# Cellulose/chitin binding protein Rv1987 (CBD2) in Mycobacterium tuberculosis

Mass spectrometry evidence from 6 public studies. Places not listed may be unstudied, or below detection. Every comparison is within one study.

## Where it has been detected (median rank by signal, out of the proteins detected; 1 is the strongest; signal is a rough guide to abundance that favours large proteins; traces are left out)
• cultured cells	no. 1300 of 2500 (5 studies, 580 to 1600)

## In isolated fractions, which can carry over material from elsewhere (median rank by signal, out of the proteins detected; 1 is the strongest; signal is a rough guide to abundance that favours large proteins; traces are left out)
• cultured cells, culture medium	no. 6 of 730 (1 study)

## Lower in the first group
• corramycin (0.125x MIC, 5 d) vs DMSO — Mycobacterium tuberculosis H37Ra cells grown in 7H9 medium with OADC — 2× (n=4)